Homo sapiens PRKDC DNA-dependent protein kinase catalytic subunit (entries 1 to 267 of 1338)

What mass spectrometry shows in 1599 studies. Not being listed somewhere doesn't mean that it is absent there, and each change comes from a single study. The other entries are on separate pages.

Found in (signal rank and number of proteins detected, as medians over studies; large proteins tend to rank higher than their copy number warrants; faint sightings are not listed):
D283 Med cells; #1 of 9600 (1 study)
embryoid bodies; #1 of 7200 (1 study)
Ewing sarcoma xenograft tumors (Homo sapiens with Mus musculus); #1 of 5600 (1 study)
OCI-Ly1 cells; #2 of 7900 (1 study)
RC-K8 cells; #2 of 7800 (1 study)
cervical squamous cell carcinoma cells; #2 of 6300 (1 study)
NCI-H929 cells; #3 of 8500 (1 study)
JJN-3 cells; #3 of 8400 (1 study)
iPSC-derived neural cells; #3 of 8300 (1 study)
iPSC-derived neuronal cells; #3 of 7600 (1 study)
prostate tumor orthograft (Homo sapiens with Mus musculus); #2 of 3000 (1 study)
GSC456 glioblastoma stem cells; #4 of 7000 (1 study)
TEX cells; #5 of 6800 (1 study)
bladder cancer cell lines; #5 of 4900 (1 study)
T2 cells; #5 of 4700 (1 study)
MDA-MB-231-LM2 cells; #6 of 5600 (1 study)
MCF7 and T47D cells; #7 of 7400 (1 study)
1BR3-hTERT cells; #7 of 7400 (1 study)
NCI-H1568 cells; #7 of 7200 (1 study)
fibroblasts (Homo sapiens with Human betaherpesvirus 5); #7 of 6900 (1 study)
Hep3B2.1-7 cells; #7 of 6600 (1 study)
iPS cells; #5 of 3400 (5 studies, 3 to 320)
ovarian clear cell carcinoma cells; #7 of 6100 (1 study)
THP-1 macrophages (Homo sapiens with Vaccinia virus); #8 of 7200 (1 study)
osteosarcoma cells; #8 of 7100 (1 study)
VM-Cub-1 cells; #5 of 2400 (1 study)
giant cell tumor of bone cells; #9 of 7000 (1 study)
urothelial tumoroids; #7 of 3800 (1 study)
SF188 cells; #6 of 2800 (1 study)
urothelial tumor cells; #7 of 3700 (1 study)
lymphoblastoid cells; #7 of 3600 (2 studies, 5 to 9)
A549 cells (Homo sapiens with Human adenovirus C serotype 5); #9 of 5600 (1 study)
low-grade serous ovarian cancer cells; #7 of 3400 (1 study)
NALM-6 cells; #11 of 8100 (1 study)
HBLAK cells; #6 of 2400 (1 study)
acute myeloid leukemia cells; #8 of 4300 (1 study)
embryonic stem cells; #10 of 7100 (6 studies, 5 to 570)
BPH1 cells; #5 of 1600 (1 study)
KBM-7 cells; #11 of 7500 (1 study)
testis; #10 of 5700 (1 study)
LNCaP-abl cells; #6 of 1900 (1 study)
WaGa cells (Homo sapiens with Merkel cell polyomavirus); #9 of 4200 (1 study)
A549-hACE2 cells (Homo sapiens with Severe acute respiratory syndrome coronavirus 2); #12 of 6700 (1 study)
A549-hACE2 cells; #12 of 6700 (1 study)
SNU-C5 cells (Homo sapiens with Escherichia coli); #14 of 9100 (1 study)
stem cell-derived cerebral organoids; #11 of 5600 (1 study)
SNU-423 cells; #12 of 6600 (1 study)
LM2 cells; #13 of 7400 (1 study)
naive pluripotent stem cells; #10 of 4300 (1 study)
LS180 cells; #16 of 11000 (1 study)
KG-1 cells; #12 of 6000 (1 study)
myospheres; #8 of 2500 (1 study)
SNU-C5 cells; #15 of 8000 (1 study)
MEL202 R625G-DEG cells; #15 of 7900 (1 study)
HEL92.1.7 cells; #13 of 5800 (1 study)
U1 cells (Homo sapiens with Human immunodeficiency virus 1); #14 of 6400 (1 study)
HFFF2 cells (Homo sapiens with Human betaherpesvirus 5); #15 of 6800 (1 study)
HCCLM3 cells; #14 of 5800 (1 study)
293T cells (Homo sapiens with Severe acute respiratory syndrome coronavirus 2); #16 of 7600 (1 study)
KYSE-270 cells; #17 of 8300 (1 study)
mesangial cells; #17 of 6800 (1 study)
MOLT-4 cells; #16 of 5600 (2 studies, 8 to 23)
A549 cells (Homo sapiens with Simian adenovirus Y25 with Severe acute respiratory syndrome coronavirus 2); #17 of 6400 (1 study)
C-28/I2 cells; #14 of 3800 (1 study)
cultured cancer cells; #21 of 8300 (1 study)
SW1710 cells; #12 of 2500 (1 study)
A673 cells; #18 of 5900 (2 studies, 8 to 29)
OCI-AML3 cells; #16 of 4300 (3 studies, 16 to 200)
RS4;11 cells; #19 of 5800 (1 study)
COR-L24 cells; #23 of 8500 (1 study)
ME-1 cells; #19 of 5800 (1 study)
RD cells (Homo sapiens with Enterovirus A71); #13 of 2600 (1 study)
internal thoracic artery endothelial cells; #14 of 3000 (1 study)
PeTa cells; #16 of 3700 (1 study)
Huh7 cells (Homo sapiens with MERS coronavirus); #22 of 6900 (1 study)
SK-N-BE(2) cells (Homo sapiens with Human alphaherpesvirus 3); #20 of 5600 (1 study)
HFFF-TERT fibroblasts (Homo sapiens with Human betaherpesvirus 5); #22 of 7000 (2 studies, 17 to 28)
BT-549 cells; #21 of 5900 (4 studies, 7 to 250)
EOL-1 cells; #21 of 5900 (1 study)
HLE-B3 cells; #19 of 4600 (1 study)
OCI-AML5 cells; #22 of 5900 (1 study)
TT cells; #26 of 8100 (1 study)
vertebral bone marrow; #8 of 760 (1 study)
SU.86.86 cells; #26 of 7900 (1 study)
KG-1a cells; #23 of 6000 (1 study)
SIG-M5 cells; #23 of 5800 (1 study)
Patu-T cells; #16 of 2800 (1 study)
CHME3 cells; #19 of 3800 (1 study)
differentiated neural progenitor cells; #24 of 5900 (1 study)
MKL-1 cells (Homo sapiens with Merkel cell polyomavirus); #20 of 3900 (1 study)
pericytes; #26 of 6500 (1 study)
N/TERT-1 keratinocytes; #27 of 6900 (1 study)
UM-UC-3 cells; #21 of 4100 (2 studies, 7 to 35)
ML-2 cells; #25 of 5800 (1 study)
renal proximal tubular epithelial cells; #29 of 7500 (1 study)
pleura; #25 of 5500 (1 study)
Huh7 cells (Homo sapiens with SARS coronavirus); #27 of 6500 (1 study)
renal proximal tubular epithelial cells (Homo sapiens with BK polyomavirus); #30 of 7500 (1 study)
MDA-MB-468 cells; #26 of 5600 (5 studies, 5 to 71)
fibroblasts (Homo sapiens with Murine respirovirus); #30 of 7300 (1 study)
MM6 cells; #27 of 5900 (1 study)
KMS-34 cells; #24 of 4700 (1 study)
UPMM3 cells; #20 of 3200 (1 study)
293T cells; #26 of 5400 (2 studies, 14 to 38)
HFFF-TERT fibroblasts; #30 of 6900 (2 studies, 29 to 31)
MRC-5 cells (Homo sapiens with Simian adenovirus Y25 with Severe acute respiratory syndrome coronavirus 2); #28 of 5900 (1 study)
1321N1 cells; #38 of 11000 (1 study)
HFFF-TERT fibroblasts (Homo sapiens with Vaccinia virus); #30 of 6900 (2 studies, 30 to 31)
mammary epithelial and breast cancer cell lines; #24 of 4300 (1 study)
HFFF2 cells; #30 of 6700 (1 study)
GP2d cells; #29 of 6200 (1 study)
451Lu cells; #24 of 4000 (1 study)
OMM2.3 cells; #22 of 3300 (1 study)
cancer cell lines; #32 of 6900 (2 studies, 5 to 59)
Hs 578T cells; #30 of 5600 (2 studies, 14 to 45)
CD4+CCR6+ T cells; #28 of 5000 (1 study)
B-ALL cells; #17 of 1800 (1 study)
UPMM2 cells; #22 of 3000 (1 study)
92-1 cells; #22 of 2900 (1 study)
DKFZ-BT66 cells; #31 of 5700 (1 study)
THP-1 cells (Homo sapiens with Semliki Forest virus); #29 of 4900 (1 study)
osteoblasts; #35 of 7100 (1 study)
Panc 10.05 cells; #31 of 5500 (1 study)
SKM-1 cells; #33 of 6000 (1 study)
retinal pigment epithelium; #36 of 7100 (1 study)
iPSC-derived astrocytes (Homo sapiens with JC polyomavirus); #38 of 7600 (1 study)
kidney tubular epithelial cells; #42 of 9200 (1 study)
peripheral blood leukemia cells; #33 of 5600 (3 studies, 29 to 43)
iPSC-derived cardiac cells; #37 of 6800 (1 study)
urothelial cells (Homo sapiens with BK polyomavirus); #39 of 7500 (1 study)
U937 cells; #33 of 5400 (6 studies, 1 to 670)
KM12L4a cells; #34 of 5600 (1 study)
PNT1A cells; #33 of 5300 (1 study)
SUIT-2.028 cells; #19 of 1700 (1 study)
fibroblasts (Homo sapiens with human cytomegalovirus); #37 of 6600 (1 study)
nasal mucosa; #29 of 4000 (1 study)
urothelial cells; #40 of 7500 (1 study)
UPMD2 cells; #26 of 3200 (1 study)
OCI-AML2 cells; #34 of 5200 (2 studies, 33 to 34)
TIG-3 cells; #38 of 6700 (1 study)
OKF6/TERT1 cells; #30 of 4100 (1 study)
peripheral blood AML blasts; #35 of 5500 (1 study)
peripheral blood leukocytes; #30 of 4100 (1 study)
Burkitt lymphoma tumor; #33 of 4900 (1 study)
PLB-985 cells; #37 of 5900 (1 study)
iPSC-derived retinal pigment epithelium; #42 of 7600 (1 study)
PL-21 cells; #37 of 5700 (1 study)
Mono-Mac-6 cells; #38 of 6000 (1 study)
SW480 and SW620 cells; #30 of 3700 (1 study)
liver sinusoidal endothelial cells; #41 of 6800 (1 study)
RH36 cells; #33 of 4300 (1 study)
HFF cells infected with parasites (Toxoplasma gondii with Homo sapiens); #33 of 4000 (1 study)
HSMM-C3 cells; #34 of 4100 (1 study)
HK-2 cells (Homo sapiens with Severe acute respiratory syndrome coronavirus 2); #35 of 4300 (1 study)
SET-2 cells; #41 of 5900 (1 study)
JeKo-1 cells; #40 of 5500 (1 study)
SK-MEL-28 cells; #45 of 7000 (2 studies, 42 to 48)
DKFZ-BT40 cells; #41 of 5600 (1 study)
CD34+ bone marrow cells; #35 of 4100 (1 study)
Kasumi-1 cells; #37 of 4500 (3 studies, 20 to 57)
HFFF-TERT fibroblasts (Homo sapiens with human cytomegalovirus); #42 of 5800 (1 study)
gastric cancer cell lines; #49 of 7500 (1 study)
LNCaP AI cells; #47 of 6700 (1 study)
Ewing sarcoma cells; #49 of 7300 (1 study)
UT-7 cells; #44 of 5900 (1 study)
tumor pericytes; #44 of 5600 (1 study)
astrocytes (Homo sapiens with Severe acute respiratory syndrome coronavirus 2); #44 of 5600 (1 study)
lymphoma cell lines; #57 of 9100 (1 study)
cortical organoids; #42 of 4800 (5 studies, 8 to 180)
HaCaT cells (Homo sapiens with Human alphaherpesvirus 1); #46 of 5800 (1 study)
T24 cells; #46 of 5700 (3 studies, 6 to 310)
NCH82 cells; #31 of 2600 (1 study)
WM239A cells; #52 of 7200 (1 study)
astrocytes (Homo sapiens with Human immunodeficiency virus 1 with Severe acute respiratory syndrome coronavirus 2); #46 of 5600 (1 study)
LS1034 cells; #57 of 7900 (1 study)
glioblastoma stem cells; #35 of 2900 (2 studies, 34 to 36)
AC16 cells (Homo sapiens with Severe acute respiratory syndrome coronavirus 2); #43 of 4400 (1 study)
iPSC-derived podocytes; #38 of 3400 (1 study)
proximal tubular epithelial cells; #52 of 6400 (1 study)
P12-ICHIKAWA cells; #38 of 3300 (1 study)
peripheral blood mononuclear cells; #51 of 5900 (5 studies, 21 to 1400)
CD34+ hematopoietic stem/progenitor cells; #56 of 7000 (1 study)
pancreatic stellate cells; #44 of 4200 (1 study)
ovarian carcinoma; #45 of 4400 (1 study)
naive T cells; #50 of 5400 (1 study)
valve interstitial cells; #60 of 7600 (1 study)
NT2-D1 cells; #48 of 4800 (1 study)
pancreatic duct-like organoids; #51 of 5200 (2 studies, 50 to 52)
craniopharyngioma; #43 of 3600 (1 study)
enteroids; #57 of 6300 (1 study)
NCI-H660 cells; #70 of 9500 (1 study)
Caco-2 cells (Homo sapiens with Severe acute respiratory syndrome coronavirus 2); #52 of 5100 (4 studies, 17 to 94)
SD-1 cells; #55 of 5700 (1 study)
NB4 cells; #51 of 4900 (2 studies, 43 to 59)
SKOV3-IP1 cells; #59 of 6300 (1 study)
activated CD4+ T cells; #44 of 3400 (1 study)
pancreatic neuroendocrine neoplasm; #63 of 7000 (1 study)
UMRC-2 cells; #37 of 2400 (1 study)
podocytes; #40 of 2700 (2 studies, 37 to 42)
pericytes (Homo sapiens with Human immunodeficiency virus 1 with Severe acute respiratory syndrome coronavirus 2); #62 of 6500 (1 study)
SCC13 cells; #51 of 4400 (1 study)
PEER cells; #45 of 3400 (1 study)
tumor; #62 of 6200 (1 study)
SW1990 cells; #66 of 7000 (1 study)
A549 cells (Homo sapiens with Influenza B virus); #58 of 5300 (1 study)
RERF-LC-KJ cells; #46 of 3300 (1 study)
HPB-ALL cells; #46 of 3200 (1 study)
lentoid bodies; #76 of 8700 (1 study)
A549 cells (Homo sapiens with Influenza A virus); #68 of 7100 (4 studies, 36 to 350)
SK-N-SH cells (Homo sapiens with Severe acute respiratory syndrome coronavirus 2); #57 of 4600 (1 study)
HepAD38 cells; #56 of 4400 (1 study)
ABC-1 cells; #49 of 3300 (1 study)
GAMG cells; #71 of 7000 (2 studies, 53 to 89)
LM3 cells; #62 of 5300 (1 study)
medulloblastoma; #76 of 7700 (2 studies, 39 to 110)
thymus; #48 of 3100 (1 study)
pericytes (Homo sapiens with Severe acute respiratory syndrome coronavirus 2); #70 of 6500 (1 study)
iris; #46 of 2800 (1 study)
RKO cells; #64 of 5200 (9 studies, middle half 54 to 120)
Flp-In T-REx 293 cells; #82 of 8300 (1 study)
2102Ep cells; #51 of 3200 (1 study)
MDA-MB-435 cells; #41 of 2000 (1 study)
H4 neuroglioma cells; #54 of 3500 (1 study)
ALL-SIL cells; #53 of 3300 (1 study)
SCaBER cells; #68 of 5400 (1 study)
bone marrow mesenchymal stem cells; #69 of 5500 (2 studies, 19 to 120)
metastatic tumor; #43 of 2100 (1 study)
memory T cells; #71 of 5500 (1 study)
CHP-212 cells; #42 of 1900 (1 study)
synovial membrane; #81 of 7000 (1 study)
hepatic stellate cells; #79 of 6400 (1 study)
MUTZ-3 cells; #64 of 4200 (1 study)
hTERT RPE-1 cells; #84 of 7100 (3 studies, 23 to 1100)
A549-ACE2 cells; #75 of 5700 (3 studies, 26 to 520)
A1847 cells; #66 of 4400 (1 study)
HFF-1 cells (Homo sapiens with Human betaherpesvirus 5); #71 of 5100 (1 study)
induced regulatory T cells; #59 of 3500 (1 study)
SiHa cells (Homo sapiens with Human papillomavirus type 16); #63 of 3900 (1 study)
ovarian tumor; #87 of 7300 (3 studies, 50 to 280)
U2OS cells; #72 of 4800 (20 studies, middle half 16 to 300)
prostate tumor xenograft; #40 of 1500 (1 study)
iPSC-derived cardioids; #70 of 4600 (1 study)
astrocytes; #66 of 4000 (3 studies, 39 to 580)
Tig120 fibroblasts; #62 of 3500 (1 study)
A549-ACE2 cells (Homo sapiens with Severe acute respiratory syndrome coronavirus 2); #80 of 5700 (3 studies, 31 to 540)
hepatic progenitor cells; #62 of 3400 (1 study)
melanoma; #93 of 7300 (3 studies, 45 to 610)
mammary xenograft tumor (Homo sapiens with Mus musculus); #99 of 8100 (1 study)
HCT116 cells; #78 of 5100 (34 studies, middle half 37 to 230)
A-498 cells; #80 of 5300 (2 studies, 18 to 140)
CCRF-CEM cells; #67 of 3600 (1 study)
pluripotent stem cell-derived neurons; #72 of 4100 (1 study)
H4 cells; #81 of 5100 (1 study)
A549 cells; #89 of 6200 (33 studies, middle half 37 to 280)
WM-266-4 cells; #57 of 2500 (1 study)
RMG-1 cells; #58 of 2500 (1 study)
ERα-CALUX cells; #80 of 4700 (1 study)
AML blasts; #89 of 5800 (2 studies, 53 to 120)
neural stem cell spheroids; #61 of 2600 (1 study)
placenta barrier model; #100 of 7000 (1 study)
THP-1 cells; #81 of 4400 (19 studies, middle half 41 to 350)
NUGC cells; #58 of 2200 (1 study)
hESC-derived organoids; #100 of 7200 (1 study)
BxPC-3 cells; #73 of 3300 (3 studies, 73 to 180)
HFE cells; #52 of 1700 (1 study)
THP-1 macrophages; #80 of 4000 (10 studies, middle half 41 to 680)
HPNE cells; #90 of 4900 (1 study)